## PAM (Peptidylglycine alpha-amidating monooxygenase) in Macaca mulatta

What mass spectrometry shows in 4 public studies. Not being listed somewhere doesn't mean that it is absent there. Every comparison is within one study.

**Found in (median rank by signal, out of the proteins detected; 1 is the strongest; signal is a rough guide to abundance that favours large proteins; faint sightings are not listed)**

- cerebrospinal fluid  rank 90 of 750 (1 study)
- pituitary gland  rank 700 of 7200 (1 study)
- seminal plasma  rank 410 of 1600 (1 study)
- heart  rank 590 of 3300 (1 study)
- hypothalamus  rank 910 of 6100 (1 study)
- hippocampus  rank 1600 of 5800 (1 study)
- adrenal gland  rank 1800 of 7100 (1 study)
- cecum  rank 1800 of 6500 (1 study)
- superior temporal gyrus  rank 1800 of 6000 (1 study)
- ovary  rank 1500 of 4400 (1 study)
- supramarginal gyrus  rank 2100 of 6200 (1 study)
- pancreas  rank 2000 of 5300 (1 study)
- aortic arch  rank 2300 of 4800 (1 study)
- carotid artery  rank 2300 of 4500 (1 study)
- thyroid gland  rank 2400 of 5000 (1 study)
- femoral artery  rank 2100 of 3500 (1 study)
- uterus  rank 2500 of 4800 (1 study)
- ileocecum  rank 2700 of 5300 (1 study)
- frontal pole  rank 3200 of 6000 (1 study)

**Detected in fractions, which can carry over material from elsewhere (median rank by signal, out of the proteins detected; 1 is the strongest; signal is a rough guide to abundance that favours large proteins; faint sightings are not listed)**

- amniotic fluid, depleted of abundant proteins  rank 320 of 1300 (1 study)

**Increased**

- gestation day 110 vs day 85, in albumin-depleted amniotic fluid from pregnant rhesus macaques: 1.4-fold (n=7)
- gestation day 135 vs day 85, in albumin-depleted amniotic fluid from pregnant rhesus macaques: 1.5-fold (n=7)